## Gallus gallus Uncharacterized protein (FARP2)

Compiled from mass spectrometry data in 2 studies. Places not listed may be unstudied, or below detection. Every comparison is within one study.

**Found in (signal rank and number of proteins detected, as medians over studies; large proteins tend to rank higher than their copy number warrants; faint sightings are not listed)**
chondrogenic micromass culture | no. 4200 of 5900 (1 study)

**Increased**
day 6 vs day 1 of chondrogenic culture [chondrogenic micromass cultures from chicken embryonic limb bud chondroprogenitor cells]: 1.9x (n=3)

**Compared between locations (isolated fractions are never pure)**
migrasomes (trypsin) vs cell body [Gallus gallus embryo cells]: 1.5x higher (n=2)